**Dtwd1 tRNA-uridine aminocarboxypropyltransferase 1 in Mus musculus**

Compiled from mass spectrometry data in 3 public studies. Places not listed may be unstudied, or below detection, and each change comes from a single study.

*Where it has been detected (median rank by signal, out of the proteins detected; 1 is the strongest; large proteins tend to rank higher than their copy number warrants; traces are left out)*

- BV-2 cells	rank 5200 of 8100 (1 study)

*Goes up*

- CD3/CD28 stimulation for 48 h vs not stimulated, Foxk1 knockout, in CD8+ T cells from wild-type mice: 2× (n=4)
- LPS (24 h) vs untreated, in MARCKS knockout cells, in immortalized mouse macrophages with CRISPR MARCKS knockout: quantified only in KO LPS 24 h (n=3)